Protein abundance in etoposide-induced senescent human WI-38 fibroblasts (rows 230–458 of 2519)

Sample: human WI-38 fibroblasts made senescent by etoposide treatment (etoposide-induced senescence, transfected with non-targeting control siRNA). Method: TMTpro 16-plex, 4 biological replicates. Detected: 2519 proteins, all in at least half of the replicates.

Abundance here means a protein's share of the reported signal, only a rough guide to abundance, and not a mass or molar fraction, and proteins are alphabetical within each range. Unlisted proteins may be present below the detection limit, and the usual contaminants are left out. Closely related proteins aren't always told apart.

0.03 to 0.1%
Gene name,Protein
ACADVL,"Very long-chain specific acyl-CoA dehydrogenase, mitochondrial"
ACO1,Cytoplasmic aconitate hydratase
ACO2,"Aconitate hydratase, mitochondrial"
ACTR1A,Alpha-centractin
ACTR2,Actin-related protein 2
AK3,"GTP:AMP phosphotransferase AK3, mitochondrial"
AKR1C1,Aldo-keto reductase family 1 member C1
ANXA11,Annexin A11
AP2M1,AP-2 complex subunit mu
AP3B1,AP-3 complex subunit beta-1
APOE,Apolipoprotein E
ARF3,ADP-ribosylation factor 3
ARHGAP1,Rho GTPase-activating protein 1
ARPC1B,Actin-related protein 2/3 complex subunit 1B
ARPC4,Actin-related protein 2/3 complex subunit 4
ATL3,Atlastin-3
BSG,Basigin
BZW1,eIF5-mimic protein 2
CALU,Calumenin
CAMK2D,Calcium/calmodulin-dependent protein kinase type II subunit delta
CAND1,Cullin-associated NEDD8-dissociated protein 1
CAPG,Macrophage-capping protein
CAPN1,Calpain-1 catalytic subunit
CAPN2,Calpain-2 catalytic subunit
CAPNS1,Calpain small subunit 1
CAPZA1,F-actin-capping protein subunit alpha-1
CAST,Calpastatin
CBR1,Carbonyl reductase [NADPH] 1
CCN1,CCN family member 1
CCT4,T-complex protein 1 subunit delta
CD63,CD63 antigen
CD9,CD9 antigen
CDC37,Hsp90 co-chaperone Cdc37
CDC42,Cell division control protein 42 homolog
CKB,Creatine kinase B-type
CLIC4,Chloride intracellular channel protein 4
CLIP1,CAP-Gly domain-containing linker protein 1
CNN1,Calponin-1
CNN3,Calponin-3
COL1A2,Collagen alpha-2(I) chain
COL6A1,Collagen alpha-1(VI) chain
COLGALT1,Procollagen galactosyltransferase 1
COMT,Catechol O-methyltransferase
COPB1,Coatomer subunit beta
COPG1,Coatomer subunit gamma-1
CORO1B,Coronin-1B
CS,"Citrate synthase, mitochondrial"
CSRP1,Cysteine and glycine-rich protein 1
CTNNA1,Catenin alpha-1
CTSB,Cathepsin B
DARS1,"Aspartate--tRNA ligase, cytoplasmic"
DBN1,Drebrin
DCTN1,Dynactin subunit 1
DCTN2,Dynactin subunit 2
DDOST,Dolichyl-diphosphooligosaccharide--protein glycosyltransferase 48 kDa subunit
DDX1,ATP-dependent RNA helicase DDX1
DDX39B,Spliceosome RNA helicase DDX39B
DDX3X,ATP-dependent RNA helicase DDX3X
DDX5,Probable ATP-dependent RNA helicase DDX5
DLD,"Dihydrolipoyl dehydrogenase, mitochondrial"
DSP,Desmoplakin
DSTN,Destrin
EEA1,Early endosome antigen 1
EEF1D,Elongation factor 1-delta
EIF2S1,Eukaryotic translation initiation factor 2 subunit 1
EIF2S2,Eukaryotic translation initiation factor 2 subunit 2
EIF3B,Eukaryotic translation initiation factor 3 subunit B
EPRS1,Bifunctional glutamate/proline--tRNA ligase
ERLIN2,Erlin-2
ERO1A,ERO1-like protein alpha
ERP44,Endoplasmic reticulum resident protein 44
ESD,S-formylglutathione hydrolase
ESYT1,Extended synaptotagmin-1
ETF1,Eukaryotic peptide chain release factor subunit 1
FASN,Fatty acid synthase
FHL1,Four and a half LIM domains protein 1
FHL2,Four and a half LIM domains protein 2
FKBP9,Peptidyl-prolyl cis-trans isomerase FKBP9
FTH1,Ferritin heavy chain
FTL,Ferritin light chain
GBE1,"1,4-alpha-glucan-branching enzyme"
GFPT1,Glutamine--fructose-6-phosphate aminotransferase [isomerizing] 1
GLUD1,"Glutamate dehydrogenase 1, mitochondrial"
GNAI2,Guanine nucleotide-binding protein G(i) subunit alpha-2
GNB2,Guanine nucleotide-binding protein G(I)/G(S)/G(T) subunit beta-2
GOT2,"Aspartate aminotransferase, mitochondrial"
H1-5,Histone H1.5
HARS1,"Histidine--tRNA ligase, cytoplasmic"
HK1,Hexokinase-1
HM13,Signal peptide peptidase
HNRNPD,Heterogeneous nuclear ribonucleoprotein D0
HNRNPL,Heterogeneous nuclear ribonucleoprotein L
HSD17B4,Peroxisomal multifunctional enzyme type 2
HSPH1,Heat shock protein 105 kDa
IDH1,Isocitrate dehydrogenase [NADP] cytoplasmic
IFIT1,Antiviral innate immune response effector IFIT1
IGF2BP3,Insulin-like growth factor 2 mRNA-binding protein 3
IKBIP,Inhibitor of nuclear factor kappa-B kinase-interacting protein
ILK,Scaffold protein ILK
IMMT,MICOS complex subunit MIC60
ISG15,Ubiquitin-like protein ISG15
ITGA2,Integrin alpha-2
KIF5B,Kinesin-1 heavy chain
KPNB1,Importin subunit beta-1
LIMA1,LIM domain and actin-binding protein 1
LMAN1,Protein ERGIC-53
LMAN2,Vesicular integral-membrane protein VIP36
LMNB2,Lamin-B2
LMO7,LIM domain only protein 7
LRP1,Prolow-density lipoprotein receptor-related protein 1
LRRC59,Leucine-rich repeat-containing protein 59
MACF1,"Microtubule-actin cross-linking factor 1, isoforms 1/2/3/4/5"
MACROH2A1,Core histone macro-H2A.1
MAPK1,Mitogen-activated protein kinase 1
MATR3,Matrin-3
MDH1,"Malate dehydrogenase, cytoplasmic"
MFGE8,Lactadherin
MYDGF,Myeloid-derived growth factor
MYL12B,Myosin regulatory light chain 12B
MYL6,Myosin light polypeptide 6
NAMPT,Nicotinamide phosphoribosyltransferase
NEXN,Nexilin
NIBAN2,Protein Niban 2
NOMO2,BOS complex subunit NOMO2
NQO1,NAD(P)H dehydrogenase [quinone] 1
NSF,Vesicle-fusing ATPase
P3H1,Prolyl 3-hydroxylase 1
PALLD,Palladin
PCYOX1,Prenylcysteine oxidase 1
PDLIM1,PDZ and LIM domain protein 1
PDLIM5,PDZ and LIM domain protein 5
PDLIM7,PDZ and LIM domain protein 7
PGD,"6-phosphogluconate dehydrogenase, decarboxylating"
PHB1,Prohibitin 1
PHB2,Prohibitin-2
PLOD1,"Procollagen-lysine,2-oxoglutarate 5-dioxygenase 1"
PLOD3,Multifunctional procollagen lysine hydroxylase and glycosyltransferase LH3
POSTN,Periostin
PPA1,Inorganic pyrophosphatase
PPP1R12A,Protein phosphatase 1 regulatory subunit 12A
PPP2R1A,Serine/threonine-protein phosphatase 2A 65 kDa regulatory subunit A alpha isoform
PRDX4,Peroxiredoxin-4
PRDX5,"Peroxiredoxin-5, mitochondrial"
PRKDC,DNA-dependent protein kinase catalytic subunit
PSMA1,Proteasome subunit alpha type-1
PSMA3,Proteasome subunit alpha type-3
PSMA4,Proteasome subunit alpha type-4
PSMA7,Proteasome subunit alpha type-7
PSMC1,26S proteasome regulatory subunit 4
PSMC2,26S proteasome regulatory subunit 7
PSMC3,26S proteasome regulatory subunit 6A
PSMC4,26S proteasome regulatory subunit 6B
PSMD1,26S proteasome non-ATPase regulatory subunit 1
PSMD11,26S proteasome non-ATPase regulatory subunit 11
PSMD13,26S proteasome non-ATPase regulatory subunit 13
PSMD3,26S proteasome non-ATPase regulatory subunit 3
PTBP1,Polypyrimidine tract-binding protein 1
PTGR1,Prostaglandin reductase 1
PTGS1,Prostaglandin G/H synthase 1
RAB10,Ras-related protein Rab-10
RAB11B,Ras-related protein Rab-11B
RAB5C,Ras-related protein Rab-5C
RAC1,Ras-related C3 botulinum toxin substrate 1
RAD23B,UV excision repair protein RAD23 homolog B
RAI14,Ankycorbin
RAP1B,Ras-related protein Rap-1b
RARS1,"Arginine--tRNA ligase, cytoplasmic"
RBMX,"RNA-binding motif protein, X chromosome"
RDX,Radixin
RHOA,Transforming protein RhoA
RNH1,Ribonuclease inhibitor
RPL10A,Large ribosomal subunit protein uL1
RPL11,Large ribosomal subunit protein uL5
RPL13A,Large ribosomal subunit protein uL13
RPL15,Large ribosomal subunit protein eL15
RPL23,Large ribosomal subunit protein uL14
RPL5,Large ribosomal subunit protein uL18
RPL8,Large ribosomal subunit protein uL2
RPL9,Large ribosomal subunit protein uL6
RPLP0,Large ribosomal subunit protein uL10
RPN2,Dolichyl-diphosphooligosaccharide--protein glycosyltransferase subunit 2
RPS11,Small ribosomal subunit protein uS17
RPS15A,Small ribosomal subunit protein uS8
RPS16,Small ribosomal subunit protein uS9
RPS7,Small ribosomal subunit protein eS7
RPS8,Small ribosomal subunit protein eS8
RPSA,Small ribosomal subunit protein uS2
SARS1,"Serine--tRNA ligase, cytoplasmic"
SBDS,Ribosome maturation protein SBDS
SEC22B,Vesicle-trafficking protein SEC22b
SEC23A,Protein transport protein Sec23A
SEC31A,Protein transport protein Sec31A
SERPINF1,Pigment epithelium-derived factor
SFPQ,"Splicing factor, proline- and glutamine-rich"
SLC25A3,Solute carrier family 25 member 3
SOD1,Superoxide dismutase [Cu-Zn]
SSB,Lupus La protein
STIP1,Stress-induced-phosphoprotein 1
STOM,Stomatin
STRAP,Serine-threonine kinase receptor-associated protein
SYNCRIP,Heterogeneous nuclear ribonucleoprotein Q
TAGLN2,Transgelin-2
TIMP3,Metalloproteinase inhibitor 3
TMED10,Transmembrane emp24 domain-containing protein 10
TMEM43,Transmembrane protein 43
TMOD2,Tropomodulin-2
TOP1,DNA topoisomerase 1
TPM3,Tropomyosin alpha-3 chain
TPM4,Tropomyosin alpha-4 chain
TUBA4A,Tubulin alpha-4A chain
TUBB2A,Tubulin beta-2A chain
TUFM,"Elongation factor Tu, mitochondrial"
TWF1,Twinfilin-1
TXN,Thioredoxin
UACA,Uveal autoantigen with coiled-coil domains and ankyrin repeats
UGDH,UDP-glucose 6-dehydrogenase
UGGT1,UDP-glucose:glycoprotein glucosyltransferase 1
UGP2,UTP--glucose-1-phosphate uridylyltransferase
USO1,General vesicular transport factor p115
USP5,Ubiquitin carboxyl-terminal hydrolase 5
VAPA,Vesicle-associated membrane protein-associated protein A
VAT1,Synaptic vesicle membrane protein VAT-1 homolog
VDAC3,Non-selective voltage-gated ion channel VDAC3
VPS35,Vacuolar protein sorting-associated protein 35
WARS1,"Tryptophan--tRNA ligase, cytoplasmic"
XRCC5,X-ray repair cross-complementing protein 5
YARS1,"Tyrosine--tRNA ligase, cytoplasmic"
YWHAB,14-3-3 protein beta/alpha
YWHAH,14-3-3 protein eta